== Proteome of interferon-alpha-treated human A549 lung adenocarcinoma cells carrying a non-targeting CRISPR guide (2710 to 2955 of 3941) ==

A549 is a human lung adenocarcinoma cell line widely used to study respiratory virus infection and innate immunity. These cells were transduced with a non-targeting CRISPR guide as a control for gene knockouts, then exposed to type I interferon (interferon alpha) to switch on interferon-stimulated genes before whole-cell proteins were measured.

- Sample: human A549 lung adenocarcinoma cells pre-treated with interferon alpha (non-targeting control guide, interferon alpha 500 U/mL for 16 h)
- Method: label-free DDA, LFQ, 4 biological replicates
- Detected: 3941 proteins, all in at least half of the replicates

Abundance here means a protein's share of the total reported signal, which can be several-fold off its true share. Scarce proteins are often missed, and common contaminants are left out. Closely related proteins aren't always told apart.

symbol,description,abundance (ppm),detected in
ACADM,"Medium-chain specific acyl-CoA dehydrogenase, mitochondrial",34,4/4
HDHD3,Haloacid dehalogenase-like hydrolase domain-containing protein 3,34,3/4
GTF3C2,General transcription factor 3C polypeptide 2,34,4/4
SEPTIN6,Septin-6,34,4/4
HPF1,Histone PARylation factor 1,34,4/4
ARFGAP2,ADP-ribosylation factor GTPase-activating protein 2,34,4/4
UBR5,E3 ubiquitin-protein ligase UBR5,34,4/4
CEMIP2,Cell surface hyaluronidase CEMIP2,34,4/4
ACSS1,"Acetyl-coenzyme A synthetase 2-like, mitochondrial",34,3/4
SCLY,Selenocysteine lyase,34,4/4
SACM1L,Phosphatidylinositol-3-phosphatase SAC1,34,4/4
ZNF622,Cytoplasmic 60S subunit biogenesis factor ZNF622,34,4/4
DHCR7,7-dehydrocholesterol reductase,34,4/4
ATP5MF,"ATP synthase F(0) complex subunit f, mitochondrial",34,3/4
TP53BP1,TP53-binding protein 1,34,4/4
ATP6V0A1,V-type proton ATPase 116 kDa subunit a 1,34,4/4
SCAMP1,Secretory carrier-associated membrane protein 1,34,3/4
NTMT1,N-terminal Xaa-Pro-Lys N-methyltransferase 1,34,4/4
DNAJB4,DnaJ homolog subfamily B member 4,34,4/4
GINS2,DNA replication complex GINS protein PSF2,33,3/4
CSTF2T,Cleavage stimulation factor subunit 2 tau variant,33,3/4
CTR9,RNA polymerase-associated protein CTR9 homolog,33,4/4
ATXN10,Ataxin-10,33,4/4
NEK9,Serine/threonine-protein kinase Nek9,33,4/4
PLCD3,"1-phosphatidylinositol 4,5-bisphosphate phosphodiesterase delta-3",33,4/4
MFN2,Mitofusin-2,33,3/4
CDC42BPB,Serine/threonine-protein kinase MRCK beta,33,4/4
ARF6,ADP-ribosylation factor 6,33,4/4
GNAI1,Guanine nucleotide-binding protein G(i) subunit alpha-1,33,4/4
WDR33,pre-mRNA 3' end processing protein WDR33,33,4/4
HERC4,Probable E3 ubiquitin-protein ligase HERC4,33,4/4
ZC3HAV1L,Zinc finger CCCH-type antiviral protein 1-like,33,4/4
DDX31,ATP-dependent DNA helicase DDX31,33,4/4
MAN1B1,"Endoplasmic reticulum mannosyl-oligosaccharide 1,2-alpha-mannosidase",33,4/4
FAT1,Protocadherin Fat 1,33,4/4
SIRPA/SIRPB1,Tyrosine-protein phosphatase non-receptor type substrate 1,33,4/4
AAMP,Angio-associated migratory cell protein,33,4/4
UBE2G1,Ubiquitin-conjugating enzyme E2 G1,33,4/4
CMBL,Carboxymethylenebutenolidase homolog,33,4/4
PDZD11,PDZ domain-containing protein 11,33,4/4
CD9,CD9 antigen,33,4/4
BRAT1,Integrator complex assembly factor BRAT1,33,3/4
THOC7,THO complex subunit 7,33,3/4
WIPF2,WAS/WASL-interacting protein family member 2,33,4/4
CDK2AP1/CDK2AP2,Cyclin-dependent kinase 2-associated protein 1,33,3/4
ADO,2-aminoethanethiol dioxygenase,33,3/4
NUDCD1,NudC domain-containing protein 1,33,4/4
STX7,Syntaxin-7,32,4/4
VTA1,Vacuolar protein sorting-associated protein VTA1 homolog,32,4/4
PHC3,Polyhomeotic-like protein 3,32,4/4
BOLA1,BolA-like protein 1,32,4/4
CPSF3,Cleavage and polyadenylation specificity factor subunit 3,32,4/4
PTK2,Focal adhesion kinase 1,32,4/4
TRNT1,"CCA tRNA nucleotidyltransferase 1, mitochondrial",32,4/4
LYPLAL1,Lysophospholipase-like protein 1,32,4/4
PACSIN3,Protein kinase C and casein kinase substrate in neurons protein 3,32,3/4
SMAD2,Mothers against decapentaplegic homolog 2,32,4/4
CGGBP1,CGG triplet repeat-binding protein 1,32,4/4
ANKLE2,Ankyrin repeat and LEM domain-containing protein 2,32,4/4
HOOK3,Protein Hook homolog 3,32,3/4
TOR1B,Torsin-1B,32,4/4
MED15,Mediator of RNA polymerase II transcription subunit 15,32,4/4
RNASEH2A,Ribonuclease H2 subunit A,32,3/4
DCTD,Deoxycytidylate deaminase,32,3/4
MRPS16,Small ribosomal subunit protein bS16m,32,3/4
ERAL1,"GTPase Era, mitochondrial",32,4/4
PRKAR2A,cAMP-dependent protein kinase type II-alpha regulatory subunit,32,4/4
USP15,Ubiquitin carboxyl-terminal hydrolase 15,32,4/4
DPP9,Dipeptidyl peptidase 9,32,4/4
DHX38,Pre-mRNA-splicing factor ATP-dependent RNA helicase PRP16,32,4/4
NUDT15,Nucleotide triphosphate diphosphatase NUDT15,32,4/4
MYH14,Myosin-14,32,4/4
USP11,Ubiquitin carboxyl-terminal hydrolase 11,32,4/4
LPCAT1,Lysophosphatidylcholine acyltransferase 1,32,3/4
COQ5,"2-methoxy-6-polyprenyl-1,4-benzoquinol methylase, mitochondrial",32,4/4
BOLA3,BolA-like protein 3,32,4/4
MIA2,Melanoma inhibitory activity protein 2,32,4/4
PLOD3,Multifunctional procollagen lysine hydroxylase and glycosyltransferase LH3,32,4/4
MAFK,Transcription factor MafK,32,4/4
MRPS27,Small ribosomal subunit protein mS27,32,4/4
ZNF384,Zinc finger protein 384,32,4/4
EXOSC5,Exosome complex component RRP46,32,4/4
UNG,Uracil-DNA glycosylase,32,3/4
PSME3IP1,PSME3-interacting protein,32,4/4
IFT27,Intraflagellar transport protein 27 homolog,31,4/4
STAG2,Cohesin subunit SA-2,31,4/4
HDAC1,Histone deacetylase 1,31,4/4
MRPS2,Small ribosomal subunit protein uS2m,31,4/4
YTHDF1,YTH domain-containing family protein 1,31,4/4
GINS1,DNA replication complex GINS protein PSF1,31,4/4
LSM6,U6 snRNA-associated Sm-like protein LSm6,31,4/4
ABLIM1,Actin-binding LIM protein 1,31,4/4
SP110,Sp110 nuclear body protein,31,4/4
SMARCD2,SWI/SNF-related matrix-associated actin-dependent regulator of chromatin subfamily D member 2,31,4/4
OGA,Protein O-GlcNAcase,31,4/4
SENP3,Sentrin-specific protease 3,31,4/4
SMAP1,Stromal membrane-associated protein 1,31,4/4
RPS6KA1,Ribosomal protein S6 kinase alpha-1,31,3/4
OSBPL9,Oxysterol-binding protein-related protein 9,31,4/4
TLK2/TLK1,Serine/threonine-protein kinase tousled-like 2,31,4/4
HPGD,15-hydroxyprostaglandin dehydrogenase [NAD(+)],31,4/4
METTL13,eEF1A lysine and N-terminal methyltransferase,31,4/4
FERMT2,Fermitin family homolog 2,31,4/4
GAA,Lysosomal alpha-glucosidase,31,4/4
MEPCE,7SK snRNA methylphosphate capping enzyme,31,4/4
POLR1B,DNA-directed RNA polymerase I subunit RPA2,31,4/4
CCDC93,Coiled-coil domain-containing protein 93,31,4/4
TERF2IP,Telomeric repeat-binding factor 2-interacting protein 1,31,4/4
ZCCHC8,Zinc finger CCHC domain-containing protein 8,31,4/4
RETREG3,Reticulophagy regulator 3,31,4/4
CTPS2,CTP synthase 2,31,4/4
CKS1B,Cyclin-dependent kinases regulatory subunit 1,31,4/4
TSG101,Tumor susceptibility gene 101 protein,31,4/4
TMEM165,Putative divalent cation/proton antiporter TMEM165,31,4/4
PARP4,Protein mono-ADP-ribosyltransferase PARP4,31,4/4
NOL8,Nucleolar protein 8,31,4/4
NXF1,Nuclear RNA export factor 1,31,4/4
GTF3C4,General transcription factor 3C polypeptide 4,31,4/4
UBE2H,Ubiquitin-conjugating enzyme E2 H,31,4/4
BCS1L,Mitochondrial chaperone BCS1,31,4/4
CLIP2,CAP-Gly domain-containing linker protein 2,31,3/4
GTF2F1,General transcription factor IIF subunit 1,31,4/4
GNS,N-acetylglucosamine-6-sulfatase,31,4/4
ATP6V1G1,V-type proton ATPase subunit G 1,31,4/4
NCOR1,Nuclear receptor corepressor 1,31,4/4
TIPIN,TIMELESS-interacting protein,30,4/4
MRPL1,Large ribosomal subunit protein uL1m,30,3/4
ADAM9,Disintegrin and metalloproteinase domain-containing protein 9,30,4/4
PDRG1,p53 and DNA damage-regulated protein 1,30,3/4
NAA25,"N-alpha-acetyltransferase 25, NatB auxiliary subunit",30,4/4
GNL3L,Guanine nucleotide-binding protein-like 3-like protein,30,4/4
NDUFB3,NADH dehydrogenase [ubiquinone] 1 beta subcomplex subunit 3,30,4/4
UBFD1,Ubiquitin domain-containing protein UBFD1,30,3/4
PAAF1,Proteasomal ATPase-associated factor 1,30,4/4
EXOC5,Exocyst complex component 5,30,4/4
RBCK1,RanBP-type and C3HC4-type zinc finger-containing protein 1,30,4/4
PLD3,5'-3' exonuclease PLD3,30,4/4
URI1,Unconventional prefoldin RPB5 interactor 1,30,4/4
RLIG1,RNA ligase 1,30,4/4
MYO15B,Unconventional myosin-XVB,30,4/4
CAP2,Adenylyl cyclase-associated protein 2,30,4/4
MAPK14,Mitogen-activated protein kinase 14,30,4/4
UTP25,U3 small nucleolar RNA-associated protein 25 homolog,30,3/4
AKAP13,A-kinase anchor protein 13,30,4/4
RAB27B,Ras-related protein Rab-27B,30,4/4
SORBS3,Vinexin,30,4/4
FANCI,Fanconi anemia group I protein,30,4/4
ZC3H11A,Zinc finger CCCH domain-containing protein 11A,30,4/4
COMMD4,COMM domain-containing protein 4,30,4/4
ARFGEF2,Brefeldin A-inhibited guanine nucleotide-exchange protein 2,30,4/4
POM121C/POM121B,Nuclear envelope pore membrane protein POM 121C,30,4/4
COMMD10,COMM domain-containing protein 10,30,4/4
LMCD1,LIM and cysteine-rich domains protein 1,30,4/4
MRPL45,Large ribosomal subunit protein mL45,30,3/4
BRCC3,Lys-63-specific deubiquitinase BRCC36,30,4/4
ZWILCH,Protein zwilch homolog,30,3/4
TCF25,Ribosome quality control complex subunit TCF25,30,4/4
CMIP,C-Maf-inducing protein,30,4/4
PNKP,Bifunctional polynucleotide phosphatase/kinase,30,4/4
FAHD1,"Oxaloacetate tautomerase FAHD1, mitochondrial",30,4/4
STK4,Serine/threonine-protein kinase 4,30,4/4
GOLIM4,Golgi integral membrane protein 4,30,4/4
TIMMDC1,"Complex I assembly factor TIMMDC1, mitochondrial",30,4/4
NDUFV2,"NADH dehydrogenase [ubiquinone] flavoprotein 2, mitochondrial",30,3/4
UBE2Q1,Ubiquitin-conjugating enzyme E2 Q1,29,4/4
AGRN,Agrin,29,4/4
WASH3P/WASH2P,Putative WAS protein family homolog 3,29,4/4
AP3M1,AP-3 complex subunit mu-1,29,4/4
PPP1R10,Serine/threonine-protein phosphatase 1 regulatory subunit 10,29,4/4
GOLGA1,Golgin subfamily A member 1,29,4/4
NDUFAF7,"Protein arginine methyltransferase NDUFAF7, mitochondrial",29,4/4
RAPH1,Ras-associated and pleckstrin homology domains-containing protein 1,29,4/4
DDX3Y,ATP-dependent RNA helicase DDX3Y,29,3/4
DKK1/DKK2,Dickkopf-related protein 1,29,3/4
NME3,Nucleoside diphosphate kinase 3,29,4/4
CASP8,Caspase-8,29,4/4
CLASP1,CLIP-associating protein 1,29,4/4
SREK1,Splicing regulatory glutamine/lysine-rich protein 1,29,4/4
UBE3A,Ubiquitin-protein ligase E3A,29,3/4
DTX2,Probable E3 ubiquitin-protein ligase DTX2,29,3/4
SUN1,SUN domain-containing protein 1,29,4/4
CHAMP1,Chromosome alignment-maintaining phosphoprotein 1,29,4/4
GNPNAT1,Glucosamine 6-phosphate N-acetyltransferase,29,4/4
MYDGF,Myeloid-derived growth factor,29,3/4
ARID1A,AT-rich interactive domain-containing protein 1A,29,4/4
TRMT5,tRNA (guanine(37)-N(1))-methyltransferase,29,4/4
CSK,Tyrosine-protein kinase CSK,29,3/4
COQ6,"Ubiquinone biosynthesis monooxygenase COQ6, mitochondrial",29,4/4
CDK5RAP3,CDK5 regulatory subunit-associated protein 3,29,3/4
SCAF4,SR-related and CTD-associated factor 4,29,4/4
NECTIN2,Nectin-2,29,4/4
PROSER2,Proline and serine-rich protein 2,29,4/4
NLRP2,"NACHT, LRR and PYD domains-containing protein 2",29,4/4
UNC93B1,Protein unc-93 homolog B1,29,4/4
ITSN2,Intersectin-2,29,3/4
RIOX1,Ribosomal oxygenase 1,29,4/4
AKAP8,A-kinase anchor protein 8,29,3/4
ARMC1,Armadillo repeat-containing protein 1,29,4/4
TRIM56,E3 ubiquitin-protein ligase TRIM56,29,3/4
MRPL22,Large ribosomal subunit protein uL22m,29,4/4
KNOP1,Lysine-rich nucleolar protein 1,29,4/4
COMMD3,COMM domain-containing protein 3,29,4/4
RDH14,Retinol dehydrogenase 14,29,4/4
PRC1,Protein regulator of cytokinesis 1,29,4/4
RAB13,Ras-related protein Rab-13,29,4/4
LRSAM1,E3 ubiquitin-protein ligase LRSAM1,29,4/4
B4GALT1,"Beta-1,4-galactosyltransferase 1",29,4/4
TAOK1,Serine/threonine-protein kinase TAO1,29,4/4
VPS37A,Vacuolar protein sorting-associated protein 37A,29,4/4
RABL6,Rab-like protein 6,29,4/4
PLOD1,"Procollagen-lysine,2-oxoglutarate 5-dioxygenase 1",29,4/4
GFUS,GDP-L-fucose synthase,29,4/4
VRK2,Serine/threonine-protein kinase VRK2,29,3/4
TOM1L1,TOM1-like protein 1,29,4/4
HSF1,Heat shock factor protein 1,29,4/4
SEC24D,Protein transport protein Sec24D,29,4/4
UBQLN4,Ubiquilin-4,29,4/4
XIAP,E3 ubiquitin-protein ligase XIAP,29,3/4
SMPD4,Sphingomyelin phosphodiesterase 4,29,4/4
RRM2B,Ribonucleoside-diphosphate reductase subunit M2 B,29,4/4
TMEM245,Transmembrane protein 245,29,4/4
RUSF1,RUS family member 1,29,3/4
MPG,DNA-3-methyladenine glycosylase,29,3/4
ARHGEF10,Rho guanine nucleotide exchange factor 10,28,4/4
CDK9,Cyclin-dependent kinase 9,28,4/4
HLA-B,"HLA class I histocompatibility antigen, B alpha chain",28,2/4
GBA1,Lysosomal acid glucosylceramidase,28,4/4
NHERF2,Na(+)/H(+) exchange regulatory cofactor NHE-RF2,28,4/4
CWC27,Spliceosome-associated protein CWC27 homolog,28,4/4
BICC1,Protein bicaudal C homolog 1,28,4/4
SAMD4B,Protein Smaug homolog 2,28,3/4
ARHGAP12,Rho GTPase-activating protein 12,28,4/4
AURKB,Aurora kinase B,28,4/4
MRTFB,Myocardin-related transcription factor B,28,4/4
CUL4A,Cullin-4A,28,4/4
TIMM21,Mitochondrial import inner membrane translocase subunit Tim21,28,4/4
P4HA2,Prolyl 4-hydroxylase subunit alpha-2,28,4/4
MTA1,Metastasis-associated protein MTA1,28,4/4
AHCTF1,Protein ELYS,28,4/4
RBM26,RNA-binding protein 26,28,4/4
EPS15L1,Epidermal growth factor receptor substrate 15-like 1,28,4/4
KYAT3,Kynurenine--oxoglutarate transaminase 3,28,4/4
TP53RK,EKC/KEOPS complex subunit TP53RK,28,4/4
ARFIP2,Arfaptin-2,28,3/4
TTC27,Tetratricopeptide repeat protein 27,28,3/4
CORO7,Coronin-7,28,4/4